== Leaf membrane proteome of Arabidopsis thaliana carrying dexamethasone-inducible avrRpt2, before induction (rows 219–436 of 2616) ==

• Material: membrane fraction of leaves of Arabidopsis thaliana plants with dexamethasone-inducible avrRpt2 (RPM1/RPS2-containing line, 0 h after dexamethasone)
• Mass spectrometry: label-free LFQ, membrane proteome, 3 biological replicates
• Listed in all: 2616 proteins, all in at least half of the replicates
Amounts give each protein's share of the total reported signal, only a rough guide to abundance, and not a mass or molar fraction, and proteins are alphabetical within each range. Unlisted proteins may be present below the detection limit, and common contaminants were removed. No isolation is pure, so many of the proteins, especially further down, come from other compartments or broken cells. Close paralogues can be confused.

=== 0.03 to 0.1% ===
• ACA11 Putative calcium-transporting ATPase 11, plasma membrane-type [Q9M2L4]
• ACLB-1 ATP-citrate synthase beta chain protein 1 [Q9C522]
• ACO1 Aconitate hydratase 1 [Q42560]
• ADH2 Alcohol dehydrogenase class-3 [Q96533]
• ADK1 Adenylate kinase 4 [O82514]
• ALAAT1 Alanine aminotransferase 1, mitochondrial [F4I7I0]
• ALDH11A3 NADP-dependent glyceraldehyde-3-phosphate dehydrogenase [Q1WIQ6]
• APX3 L-ascorbate peroxidase 3 [Q42564]
• At1g09310 Protein of unknown function, DUF538 [AT1G09310]
• AT1G15140.1 FAD/NAD(P)-binding oxidoreductase
• At1g30230 Elongation factor 1-delta 1 [P48006]
• AT1G45201.1 triacylglycerol lipase-like 1
• At1g53240/At3g15020 Malate dehydrogenase 1, mitochondrial [Q9ZP06]
• At1g57720 Probable elongation factor 1-gamma 2 [Q9FVT2]
• At1g58270 TRAF-like family protein [AT1G58270]
• At1g70730 Probable phosphoglucomutase, cytoplasmic 2 [Q9SGC1]
• AT1G70770.2 Protein of unknown function DUF2359, transmembrane
• At1g75040 Pathogenesis-related protein 5 [P28493]
• At2g20760 Clathrin light chain 1 [Q9SKU1]
• At2g27730 Uncharacterized protein At2g27730, mitochondrial [Q9ZUX4]
• AT2G34310 unknown protein
• At3g05900 neurofilament protein-related [AT3G05900]
• At3g26450 Polyketide cyclase/dehydrase and lipid transport superfamily protein [AT3G26450]
• At3g47520 Malate dehydrogenase, chloroplastic [Q9SN86]
• At4g32260 ATPase, F0 complex, subunit B/B, bacterial/chloroplast [AT4G32260]
• AT4G38350.1 Patched family protein
• AT4G39150 DNAJ heat shock N-terminal domain-containing protein
• At5g02240 Uncharacterized protein At5g02240 [Q94EG6]
• At5g08530 NADH dehydrogenase [ubiquinone] flavoprotein 1, mitochondrial [Q9FNN5]
• At5g13450 ATP synthase subunit O, mitochondrial [Q96251]
• At5g19510 Elongation factor 1-beta 2 [Q9SCX3]
• At5g28840 GDP-mannose 3,5-epimerase [Q93VR3]
• AT5G44020.1 HAD superfamily, subfamily IIIB acid phosphatase
• At5g47030 ATP synthase subunit delta', mitochondrial [Q96252]
• ATPD ATP synthase subunit delta, chloroplastic [Q9SSS9]
• atpF ATP synthase subunit b, chloroplastic [P56759]
• BAS1 2-Cys peroxiredoxin BAS1, chloroplastic [Q96291]
• BOU Mitochondrial carnitine/acylcarnitine carrier-like protein [Q93XM7]
• CAC3 Acetyl-coenzyme A carboxylase carboxyl transferase subunit alpha, chloroplastic [Q9LD43]
• CEQORH Chloroplast envelope quinone oxidoreductase homolog [Q9SV68]
• CFBP1 Fructose-1,6-bisphosphatase 1, chloroplastic [P25851]
• CHC2 Clathrin heavy chain 2 [Q0WLB5]
• CLC2 Clathrin light chain 2 [O04209]
• CLH1 Chlorophyllase-1 [O22527]
• CML13 Probable calcium-binding protein CML13 [Q94AZ4]
• CML27 Probable calcium-binding protein CML27 [Q9LE22]
• COR47 Dehydrin COR47 [P31168]
• CP12-2 Calvin cycle protein CP12-2, chloroplastic [Q9LZP9]
• CP29A 29 kDa ribonucleoprotein, chloroplastic [Q43349]
• CP29B RNA-binding protein CP29B, chloroplastic [Q9ZUU4]
• CP31A 31 kDa ribonucleoprotein, chloroplastic [Q04836]
• CRT1 Calreticulin-1 [O04151]
• CSD1 Superoxide dismutase [Cu-Zn] 1 [P24704]
• CSP41A Chloroplast stem-loop binding protein of 41 kDa a, chloroplastic [Q9LYA9]
• CYP18-3 Peptidyl-prolyl cis-trans isomerase CYP18-3 [P34790]
• CYP20-3 Peptidyl-prolyl cis-trans isomerase CYP20-3, chloroplastic [P34791]
• DBP Remorin [O80837]
• DRP1A Phragmoplastin DRP1A [P42697]
• DRP2B Dynamin-2B [Q9LQ55]
• DTC Mitochondrial dicarboxylate/tricarboxylate transporter DTC [Q9C5M0]
• EBP1 ERBB-3 BINDING PROTEIN 1 [Q96327]
• ELF5A-2 Eukaryotic translation initiation factor 5A-2 [Q93VP3]
• ERD10 Dehydrin ERD10 [P42759]
• FBA6 Fructose-bisphosphate aldolase 6, cytosolic [Q9SJQ9]
• FLA2 Fasciclin-like arabinogalactan protein 2 [Q9SU13]
• FLOT1 Flotillin-like protein 1 [Q501E6]
• FQR1 NAD(P)H dehydrogenase (quinone) FQR1 [Q9LSQ5]
• FTSH2 ATP-dependent zinc metalloprotease FTSH 2, chloroplastic [O80860]
• GAD2 Glutamate decarboxylase 2 [Q42472]
• GAMMACA2 Gamma carbonic anhydrase 2, mitochondrial [Q9C6B3]
• GAPC1 Glyceraldehyde-3-phosphate dehydrogenase GAPC1, cytosolic [P25858]
• GDPDL3 Glycerophosphodiester phosphodiesterase GDPDL3 [Q9SZ11]
• GLP1 Germin-like protein subfamily 3 member 1 [P94040]
• GRF10 14-3-3-like protein GF14 epsilon [P48347]
• GRF2 14-3-3-like protein GF14 omega [Q01525]
• GRF3 14-3-3-like protein GF14 psi [P42644]
• GRF5 14-3-3-like protein GF14 upsilon [P42645]
• HPR Glycerate dehydrogenase HPR, peroxisomal [Q9C9W5]
• HSP70-15/HSP70-14 Heat shock 70 kDa protein 15 [F4HQD4]
• JAL34 Jacalin-related lectin 34 [O04310]
• KIN2 Stress-induced protein KIN2 [P31169]
• LHCA1 Chlorophyll a-b binding protein 6, chloroplastic [Q01667]
• LHCA3 Photosystem I chlorophyll a/b-binding protein 3-1, chloroplastic [Q9SY97]
• LHCB2.1/LHCB2.2/LHCB2.4 Chlorophyll a-b binding protein 2.1, chloroplastic [Q9SHR7]
• LHCB4.2 Chlorophyll a-b binding protein CP29.2, chloroplastic [Q9XF88]
• LPD1 Dihydrolipoyl dehydrogenase 1, mitochondrial [Q9M5K3]
• LPD2 Dihydrolipoyl dehydrogenase 2, chloroplastic [F4JLP5]
• LTP1 Non-specific lipid-transfer protein 1 [Q42589]
• LTPG1 Non-specific lipid transfer protein GPI-anchored 1 [Q9C7F7]
• MPT3 Mitochondrial phosphate carrier protein 3, mitochondrial [Q9FMU6]
• MTHFR1 Methylenetetrahydrofolate reductase (NADH) 1 [Q9SE60]
• NADP-ME2 NADP-dependent malic enzyme 2 [Q9LYG3]
• NAP1;2 Nucleosome assembly protein 1;2 [Q9ZUP3]
• NCL Sodium/calcium exchanger NCL [Q8L636]
• NDPK3 Nucleoside diphosphate kinase III, chloroplastic/mitochondrial [O49203]
• NHL3 NDR1/HIN1-like protein 3 [Q9FNH6]
• NLP3 Omega-amidase, chloroplastic [Q8RUF8]
• NSF Vesicle-fusing ATPase [Q9M0Y8]
• OASA1 Cysteine synthase 1 [P47998]
• OEP161 Outer envelope pore protein 16-1, chloroplastic [Q9ZV24]
• OSCA3.1 Hyperosmolality-gated Ca2+ permeable channel 3.1 [Q9C8G5]
• PAE1 Proteasome subunit alpha type-5-A [O81149]
• PDH-E1 ALPHA Pyruvate dehydrogenase E1 component subunit alpha-3, chloroplastic [O24457]
• PDH2 Pyruvate dehydrogenase E1 component subunit beta-1, mitochondrial [Q38799]
• PDIL2-1 Protein disulfide-isomerase like 2-1 [O22263]
• PDX13 Pyridoxal 5'-phosphate synthase subunit PDX1.3 [Q8L940]
• PER34 Peroxidase 34 [Q9SMU8]
• petA Cytochrome f [P56771]
• petC Cytochrome b6-f complex iron-sulfur subunit, chloroplastic [Q9ZR03]
• PETs Polyprotein of EF-Ts, chloroplastic [Q9SZD6]
• PGK3 Phosphoglycerate kinase 3, cytosolic [Q9SAJ4]
• PHB3 Prohibitin-3, mitochondrial [O04331]
• PHOT1 Phototropin-1 [O48963]
• PHOT2 Phototropin-2 [P93025]
• PHS2 Alpha-glucan phosphorylase 2, cytosolic [Q9SD76]
• PLAT1 PLAT domain-containing protein 1 [O65660]
• PLAT2 PLAT domain-containing protein 2 [Q9SIE7]
• PLC2 Phosphoinositide phospholipase C 2 [Q39033]
• PLDALPHA1 Phospholipase D alpha 1 [Q38882]
• PMD2 Peroxisomal and mitochondrial division factor 2 [Q9SHJ6]
• PMDH2 Malate dehydrogenase 2, peroxisomal [Q9ZP05]
• PORB Protochlorophyllide reductase B, chloroplastic [P21218]
• psaA Photosystem I P700 chlorophyll a apoprotein A1 [P56766]
• psaC Photosystem I iron-sulfur center [P62090]
• PSAE2 Photosystem I reaction center subunit IV B, chloroplastic [Q9S714]
• PSAF Photosystem I reaction center subunit III, chloroplastic [Q9SHE8]
• psbD Photosystem II D2 protein [P56761]
• PSBO2 Oxygen-evolving enhancer protein 1-2, chloroplastic [Q9S841]
• PSBP1 Oxygen-evolving enhancer protein 2-1, chloroplastic [Q42029]
• PTAC5 Protein disulfide isomerase pTAC5, chloroplastic [A1A6M1]
• QCR6-1 Cytochrome b-c1 complex subunit 6-1, mitochondrial [Q0WWE3]
• RABA1B Ras-related protein RABA1b [Q39222]
• RABB1C Ras-related protein RABB1c [P92963]
• RABC1 Ras-related protein RABC1 [O23657]
• RABD2C Ras-related protein RABD2c [Q9SEH3]
• RABH1B Ras-related protein RABH1b [O80501]
• RAN3/RAN2/RAN1 GTP-binding nuclear protein Ran-3 [Q8H156]
• RANBP1A Ran-binding protein 1 homolog a [Q9LMK7]
• RD21A Cysteine proteinase RD21A [P43297]
• REC2 Protein REDUCED CHLOROPLAST COVERAGE 2 [F4JKH6]
• RGGC RGG repeats nuclear RNA binding protein C [Q9LVT8]
• RPI3 Probable ribose-5-phosphate isomerase 3, chloroplastic [Q9S726]
• RPL10 Large ribosomal subunit protein uL10c [Q9FY50]
• RPL10A Large ribosomal subunit protein uL16z [Q93VT9]
• RPL10AB Large ribosomal subunit protein uL1y [P59230]
• RPL11 Large ribosomal subunit protein uL11c [Q9MAP3]
• rpl14 Large ribosomal subunit protein uL14c [P56792]
• rpl16 Large ribosomal subunit protein uL16c [P56793]
• RPL21 Large ribosomal subunit protein bL21c [P51412]
• rpl22 Large ribosomal subunit protein uL22c [P56795]
• RPL23AB/RPL23AA Large ribosomal subunit protein uL23y [Q9M3C3]
• RPL24 Large ribosomal subunit protein uL24c [P92959]
• RPL24B Large ribosomal subunit protein eL24y [P38666]
• RPL26A Large ribosomal subunit protein uL24z [P51414]
• RPL27 Large ribosomal subunit protein bL27c [Q9FLN4]
• RPL27AB Large ribosomal subunit protein uL15y [Q9LR33]
• RPL27B Large ribosomal subunit protein eL27y [Q8LCL3]
• RPL28C Large ribosomal subunit protein eL28y [Q9M0E2]
• RPL30C/RPL30A Large ribosomal subunit protein eL30x [Q9LSA3]
• RPL35A Large ribosomal subunit protein uL29z [Q9SF53]
• RPL37AC Large ribosomal subunit protein eL43y [Q8RXU5]
• RPL37C/RPL37B/RPL37A Large ribosomal subunit protein eL37x [Q8LEM8]
• RPL38A Large ribosomal subunit protein eL38z/eL38y [O22860]
• RPL4 Large ribosomal subunit protein uL4c [O50061]
• RPL5 Large ribosomal subunit protein uL5c [O04603]
• RPL6 Large ribosomal subunit protein uL6c [O23049]
• RPL7C Large ribosomal subunit protein uL30x [P60039]
• RPN1A 26S proteasome non-ATPase regulatory subunit 2 homolog A [Q9SIV2]
• RPP1A Large ribosomal subunit protein P1w [Q8LCW9]
• RPP2A Large ribosomal subunit protein P2z [P51407]
• RPP3B Large ribosomal subunit protein P3y [Q9LVC9]
• RPS10C Small ribosomal subunit protein eS10x [Q9LTF2]
• rps11 Small ribosomal subunit protein uS11c [P56802]
• RPS11A Small ribosomal subunit protein uS17z [P16181]
• RPS11C Small ribosomal subunit protein uS17x [P42733]
• rps12-A Small ribosomal subunit protein uS12cz/uS12cy [P62126]
• RPS12A Small ribosomal subunit protein eS12z [Q9S9P1]
• rps14 Small ribosomal subunit protein uS14c [P56804]
• RPS15A Small ribosomal subunit protein uS19u [Q08112]
• RPS15AA Small ribosomal subunit protein uS8z/uS8w [P42798]
• RPS16A Small ribosomal subunit protein uS9z [Q9SK22]
• RPS17 Small ribosomal subunit protein uS17c [P16180]
• rps18 Small ribosomal subunit protein bS18c [P56807]
• RPS19C Small ribosomal subunit protein eS19x [Q9FNP8]
• rps2 Small ribosomal subunit protein uS2c [P56797]
• RPS20 Small ribosomal subunit protein bS20c [Q9ASV6]
• RPS24B Small ribosomal subunit protein eS24y [Q8LC83]
• RPS26C Small ribosomal subunit protein eS26x [Q9LYK9]
• RPS27AC/RPS27AB/RPS27AA Ubiquitin-ribosomal protein eS31x fusion protein [P59233]
• RPS2C Small ribosomal subunit protein uS5x [P49688]
• rps4 Small ribosomal subunit protein uS4c [P56799]
• rps5 Small ribosomal subunit protein uS5c [P93014]
• rps7-A Small ribosomal subunit protein uS7cz/uS7cy [P61841]
• RPS7A Small ribosomal subunit protein eS7z [Q9C514]
• RPS7C Small ribosomal subunit protein eS7x [Q8LD03]
• RPSaA Small ribosomal subunit protein uS2z [Q08682]
• RPT3 26S proteasome regulatory subunit 6B homolog [Q9SEI4]
• RPT4B 26S proteasome regulatory subunit S10B homolog B [Q9MAK9]
• RPT5A/RPT5B 26S proteasome regulatory subunit 6A homolog A [Q9SEI2]
• SHM4 Serine hydroxymethyltransferase 4 [O23254]
• SKU5 Monocopper oxidase-like protein SKU5 [Q9SU40]
• SYP121 Syntaxin-121 [Q9ZSD4]
• SYP22 Syntaxin-22 [P93654]
• TCTP1 Translationally-controlled tumor protein 1 [P31265]
• THFS Formate--tetrahydrofolate ligase [Q9SPK5]
• TIM Triosephosphate isomerase, chloroplastic [Q9SKP6]
• TPC1 Two pore calcium channel protein 1 [Q94KI8]
• TRX3 Thioredoxin H3 [Q42403]
• TUBA6 Tubulin alpha-6 chain [P29511]
• UGP2 UTP--glucose-1-phosphate uridylyltransferase 2 [Q9M9P3]
• VAMP721/VAMP722 Vesicle-associated membrane protein 721 [Q9ZTW3]
• VDAC2 Mitochondrial outer membrane protein porin 2 [Q9FJX3]
• VDAC3 Mitochondrial outer membrane protein porin 3 [Q9SMX3]
• VHA-B2 V-type proton ATPase subunit B2 [Q9SZN1]
• VHA-F V-type proton ATPase subunit F [Q9ZQX4]
• VHA-G2 V-type proton ATPase subunit G2 [O82629]
• VIPP1 Membrane-associated protein VIPP1, chloroplastic [O80796]
• VSR4 Vacuolar-sorting receptor 4 [Q56ZQ3]